Title: PLS3 – Plastin 3 in Ovis aries

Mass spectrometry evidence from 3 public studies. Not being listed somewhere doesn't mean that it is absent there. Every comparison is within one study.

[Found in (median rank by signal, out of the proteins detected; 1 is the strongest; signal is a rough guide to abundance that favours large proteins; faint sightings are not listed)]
  lymphatic muscle cells — #44 of 770 (1 study)
  liver — #260 of 4800 (1 study)

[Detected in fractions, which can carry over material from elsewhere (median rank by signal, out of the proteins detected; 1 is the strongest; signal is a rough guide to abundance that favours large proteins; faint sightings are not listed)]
  amniotic epithelial cells, microvesicle-depleted culture medium — #250 of 2100 (1 study)
  amniotic epithelial cells, culture medium — #280 of 2400 (1 study)